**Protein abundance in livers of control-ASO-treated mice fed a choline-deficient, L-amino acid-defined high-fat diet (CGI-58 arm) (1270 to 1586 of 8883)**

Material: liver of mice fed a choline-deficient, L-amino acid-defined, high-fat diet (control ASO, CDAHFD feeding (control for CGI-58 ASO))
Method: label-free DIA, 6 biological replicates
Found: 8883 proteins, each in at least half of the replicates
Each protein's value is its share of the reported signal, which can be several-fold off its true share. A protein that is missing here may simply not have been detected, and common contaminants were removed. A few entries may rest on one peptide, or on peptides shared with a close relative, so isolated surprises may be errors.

Mpc2: 76 ppm; Aspg: 76 ppm; Snrnp70: 75 ppm; Napa: 75 ppm; Fam136a: 75 ppm; Lmnb1: 75 ppm; Col14a1: 75 ppm; Mtnd4: 75 ppm; Sec24a: 75 ppm; Ap1m1: 75 ppm; Faf2: 75 ppm; Mtdh: 75 ppm; F2: 75 ppm; Ergic1: 74 ppm; Acot12: 74 ppm; Mesd: 74 ppm; Snx5: 74 ppm; Ruvbl1: 74 ppm; Aimp1: 74 ppm; Alcam: 74 ppm; Abcf1: 74 ppm; Slc25a45: 74 ppm; Gpx3: 74 ppm; Gss: 74 ppm; Eif3m: 74 ppm; Scpep1: 74 ppm; Nmt1: 74 ppm; Rtn4: 73 ppm.
C4b: 73 ppm; Sf3b1: 73 ppm; Lgals3bp: 73 ppm; Eif3l: 73 ppm; Dnm3/Dnm2: 73 ppm; Pld3: 73 ppm; Nop56: 73 ppm; Tfam: 73 ppm; Bzw1: 72 ppm; Gfm1: 72 ppm; Adsl: 72 ppm; Lars1: 72 ppm; Mien1: 72 ppm; Echdc3: 72 ppm; Atp6v1g1: 72 ppm; Lgmn: 72 ppm; Txnrd2: 72 ppm; Hmgb2: 72 ppm; Sptbn2: 72 ppm; Psmb10: 72 ppm; Creld2: 72 ppm; Arl1: 72 ppm; Usp14: 72 ppm; Plbd1: 72 ppm; Dhrs7: 71 ppm; Isoc1: 71 ppm; Btd: 71 ppm; Itpa: 71 ppm.
Elovl2: 71 ppm; Pdcd6: 71 ppm; Idh3b: 71 ppm; Snrpg: 71 ppm; Ddx39a: 71 ppm; Upb1: 71 ppm; Cyp2c40: 71 ppm; Rpl31: 70 ppm; Arl6ip1: 70 ppm; Epb41l3/Epb41/Epb41l1: 70 ppm; Abcg2: 70 ppm; Pmpca: 70 ppm; Cfl2: 70 ppm; Cops7a: 70 ppm; Scrn2: 70 ppm; Cd38: 70 ppm; Lypla1: 70 ppm; G3bp1: 70 ppm; C8a: 70 ppm; Gfus: 70 ppm; Serpina3n: 70 ppm; Rmdn1: 69 ppm; Fahd2a: 69 ppm; Dcxr: 69 ppm; Pmpcb: 69 ppm; Sult1b1: 69 ppm; Gck: 69 ppm; Prkar1a: 69 ppm.
Mrc1: 69 ppm; Ipo5: 69 ppm; Lmf1: 69 ppm; Pabpc4: 69 ppm; Manba: 69 ppm; Tsn: 69 ppm; Dhcr7: 68 ppm; Eif4a3: 68 ppm; Aldh16a1: 68 ppm; Prkar2a: 68 ppm; Gnb1: 68 ppm; Uqcr10: 68 ppm; Gsn: 68 ppm; Eif1ax: 68 ppm; Ctsf: 68 ppm; Mydgf: 68 ppm; Snrpd1: 68 ppm; Csrp1: 68 ppm; Nudc: 68 ppm; Cmah: 68 ppm; Atad1: 68 ppm; Pura: 68 ppm; Apex1: 68 ppm; Scrn3: 68 ppm; Eif5b: 68 ppm; Stbd1: 68 ppm; Nudt12: 67 ppm; Ahnak: 67 ppm.
Lpp: 67 ppm; Serping1: 67 ppm; Ndufa11: 67 ppm; Q9CYS6 (Uncharacterized protein C2orf72 homolog): 67 ppm; Upf1: 67 ppm; Hmox2: 67 ppm; Snap47: 67 ppm; Arpc1b: 67 ppm; Ndufa6: 66 ppm; Srsf7: 66 ppm; Agt: 66 ppm; Eif2s3x/Eif2s3y: 66 ppm; Gmppb: 66 ppm; Lmnb2: 66 ppm; Tmem135: 66 ppm; Ipo7: 66 ppm; Acaca: 66 ppm; Ap1g1: 66 ppm; Gpd1l: 66 ppm; Pdlim1: 66 ppm; Ndufs6: 66 ppm; Atl3: 66 ppm; Acad9: 66 ppm; Dtx3l: 66 ppm; Tm9sf3: 66 ppm; Dynll1/Dynll2: 66 ppm; Atp6v1b2: 66 ppm; Mtap: 65 ppm.
Acnat1: 65 ppm; Arpc5l: 65 ppm; Fdxr: 65 ppm; Pon2: 65 ppm; Stoml2: 65 ppm; Rad23a: 65 ppm; Ighg1: 65 ppm; Rpl19: 65 ppm; Alg5: 65 ppm; Eefsec: 65 ppm; Gale: 65 ppm; Hnrnpul2: 65 ppm; Sbds: 65 ppm; Hdac2: 65 ppm; Rab5b: 65 ppm; Hnrnpab: 64 ppm; Q8WUR0 (Protein C19orf12 homolog): 64 ppm; Clu: 64 ppm; Psap: 64 ppm; Otub1: 64 ppm; Chpt1: 64 ppm; Cdv3: 64 ppm; Itga1: 64 ppm; Sarnp: 64 ppm; Nup93: 63 ppm; Actr1a: 63 ppm; Rexo2: 63 ppm; Mia2: 63 ppm.
Slc16a1: 63 ppm; Vps4b: 63 ppm; Gar1: 63 ppm; Ak4: 63 ppm; Mcts1: 63 ppm; Yars1: 63 ppm; Them4: 63 ppm; Nolc1: 63 ppm; Mybbp1a: 63 ppm; Ugt1a5: 63 ppm; Ppp1ca/Ppp1cb/Ppp1cc: 63 ppm; Emc1: 63 ppm; Elob: 63 ppm; Fkbp11: 62 ppm; Tapbp: 62 ppm; Urod: 62 ppm; Taco1: 62 ppm; Oxsm: 62 ppm; Pdhx: 62 ppm; Ndufa2: 62 ppm; Farsa: 62 ppm; Sec24c: 62 ppm; Alyref: 62 ppm; Abcc2: 62 ppm; Cnpy3: 61 ppm; Hspa1a/Hspa1b: 61 ppm; Phyhd1: 61 ppm; Eif3d: 61 ppm.
Pfkfb1: 61 ppm; Sorbs2: 61 ppm; Apoo: 61 ppm; Eif1: 61 ppm; Matr3: 61 ppm; Tpd52l2: 61 ppm; Tm9sf4: 61 ppm; Pld4: 61 ppm; Gusb: 60 ppm; Hars2/Hars1: 60 ppm; Picalm: 60 ppm; Mapk4/Mapk1/Mapk3/…: 60 ppm; Slc25a10: 60 ppm; Anxa11: 60 ppm; Eif2a: 60 ppm; Hspg2: 59 ppm; Dcaf11: 59 ppm; Strap: 59 ppm; Man2b1: 59 ppm; Gfer: 59 ppm; Prkacb/Prkaca: 59 ppm; Rdh9: 59 ppm; Igtp: 59 ppm; Acad12: 59 ppm; Iars2: 59 ppm; Rmdn2: 59 ppm; Kras: 59 ppm; Pym1: 58 ppm.
Dlg1: 58 ppm; Pdcd6ip: 58 ppm; Fcgrt: 58 ppm; Dbnl: 58 ppm; Cops4: 58 ppm; Chmp4b: 58 ppm; Ppp2ca/Ppp2cb: 58 ppm; Snrpa1: 58 ppm; Clpx: 58 ppm; F9: 58 ppm; Coa7: 58 ppm; Sdhc: 58 ppm; RTRAF: 58 ppm; Ddi2: 58 ppm; Cops6: 58 ppm; Gmfg: 57 ppm; Spryd4: 57 ppm; Rap1b: 57 ppm; Sephs1: 57 ppm; Coq7: 57 ppm; Dcakd: 57 ppm; Snrpd2: 57 ppm; Ighg2a/Ighg: 57 ppm; Fahd1: 56 ppm; Nfs1: 56 ppm; Ero1a: 56 ppm; Opa3: 56 ppm; Hnrnpf: 56 ppm.
Tmem109: 56 ppm; S100a13: 56 ppm; Usp9y/Usp9x: 56 ppm; Naxd: 56 ppm; Ndufa5: 56 ppm; Pcbd2: 56 ppm; Rbp1: 56 ppm; Apoc4: 56 ppm; Psmd5: 56 ppm; Nat8f1: 56 ppm; Cfhr4: 56 ppm; Parp9: 56 ppm; Myo1c: 56 ppm; C8g: 56 ppm; Col18a1: 56 ppm; Htatip2: 56 ppm; Ctps2/Ctps1: 56 ppm; Dync1i2: 56 ppm; Ddrgk1: 55 ppm; Tmem214: 55 ppm; Rnase4: 55 ppm; Ssbp1: 55 ppm; Pitpnb: 55 ppm; Serpinh1: 55 ppm; Tpp2: 55 ppm; Lancl1: 55 ppm; Slc25a21: 55 ppm; Czib: 55 ppm.
Srsf10: 55 ppm; Fn3krp: 55 ppm; Irf3: 55 ppm; Nit1: 55 ppm; Nmral1: 55 ppm; Acss2: 55 ppm; Ap3b1/Ap3b2: 55 ppm; Pcyox1: 55 ppm; Cnn3: 55 ppm; Slc26a1: 55 ppm; Stt3b: 54 ppm; Cops2: 54 ppm; Atg3: 54 ppm; Gcn1: 54 ppm; Pafah1b2: 54 ppm; Dhcr24: 54 ppm; Ufc1: 54 ppm; Npepps: 54 ppm; Pfdn2: 54 ppm; Cox5a: 54 ppm; Aimp2: 54 ppm; Scfd1: 54 ppm; Afg3l2: 54 ppm; Gspt1: 54 ppm; Arpc3: 54 ppm; Ckb: 54 ppm; Orm1: 54 ppm; Prpsap2: 53 ppm.
Sugt1: 53 ppm; Ruvbl2: 53 ppm; Erlin2: 53 ppm; Urad: 53 ppm; Sri: 53 ppm; Nif3l1: 53 ppm; Sf3b2: 53 ppm; Cr1l: 53 ppm; Pdap1: 53 ppm.